**SLC5A9, Sodium/glucose cotransporter 4 in Homo sapiens**

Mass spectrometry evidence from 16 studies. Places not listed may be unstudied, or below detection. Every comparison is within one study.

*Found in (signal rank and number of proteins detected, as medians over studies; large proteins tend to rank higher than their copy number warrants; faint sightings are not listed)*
* kidney cortex [#2000 of 4600 (2 studies, 1700 to 2400)]
* kidney [#2100 of 3900 (3 studies, 2100 to 2400)]
* kidney tubulointerstitium [#2900 of 6800 (1 study)]
* kidney tubules [#3300 of 5000 (1 study)]
* jejunal mucosa [#3800 of 6400 (1 study)]
* HepG2 cells [#5100 of 8200 (3 studies, 2700 to 5200)]

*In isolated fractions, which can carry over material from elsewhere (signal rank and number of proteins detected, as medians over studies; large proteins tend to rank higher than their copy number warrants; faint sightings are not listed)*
* amniotic fluid, extracellular vesicles [#330 of 3400 (1 study)]

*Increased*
* day 7 of differentiation vs day 0 iPSCs, in human Ff-I01 iPSCs differentiated into hepatocyte-like cells in 2D culture: 3.6x (n=3)
* day 9 of differentiation vs day 0 iPSCs, in human Ff-I01 iPSCs differentiated into hepatocyte-like cells in 2D culture: 5.1x (n=3)
* day 11 of differentiation vs day 0 iPSCs, in human Ff-I01 iPSCs differentiated into hepatocyte-like cells in 2D culture: 7.1x (n=3)
* day 13 of differentiation vs day 0 iPSCs, in human Ff-I01 iPSCs differentiated into hepatocyte-like cells in 2D culture: 14x (n=3); this study has 2 more such comparisons
* apical-out suspension culture vs Matrigel culture, both in differentiation medium for 6 days, in human jejunal enteroids derived from adult stem cells: quantified only in Apical-out enteroids (n=4)

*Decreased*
* term vs second trimester gestation, in extracellular vesicles isolated from human amniotic fluid: 3.7x (n=6)
* PRMT6 knockout vs none, both in JMJD5 knockout cells, in human HepG2 cells: 1.9x (n=3)

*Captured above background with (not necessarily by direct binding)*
* wild-type envelope pull-down vs control pull-down, in anti-FLAG pull-downs from human Huh7 cells expressing FLAG-tagged dengue virus envelope protein: quantified only in Huh7 WT E (n=3)